# Evc, EvC complex member EVC, Mus musculus

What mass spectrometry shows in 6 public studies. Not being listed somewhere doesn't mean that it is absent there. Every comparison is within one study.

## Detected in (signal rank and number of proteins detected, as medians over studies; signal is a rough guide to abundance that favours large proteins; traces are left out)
- kidney	no. 4100 of 8200 (2 studies, 2900 to 5400)
- podocytes	no. 4100 of 7400 (1 study)
- brain	no. 4500 of 8300 (2 studies, 2400 to 6600)
- thoracic aorta	no. 4400 of 7900 (1 study)
- liver	no. 4800 of 8100 (2 studies, 3000 to 6700)
- embryonic fibroblasts	no. 5200 of 7700 (1 study)

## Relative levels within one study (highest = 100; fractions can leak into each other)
- brain 100, kidney 64, liver 56

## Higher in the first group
- mouse EPP2 pancreatic cancer cells with doxycycline-induced Cas9 | Ctu1 knockout vs control, both DMSO | 2x (n=5)
- mouse EPP2 pancreatic cancer cells with doxycycline-induced Cas9 | Elp3 knockout vs control, both DMSO | 1.9x (n=5)
- mouse EPP2 pancreatic cancer cells with doxycycline-induced Cas9 | Ctu1 knockout vs control, both with 50 nM rapamycin | 1.5x (n=5)

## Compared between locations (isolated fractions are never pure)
- Mus musculus | kidney vs brain | 1.6x lower (n=2)
- Mus musculus | kidney vs brain | 1.6x higher (n=2)
- Mus musculus | liver vs brain | 1.8x lower (n=2)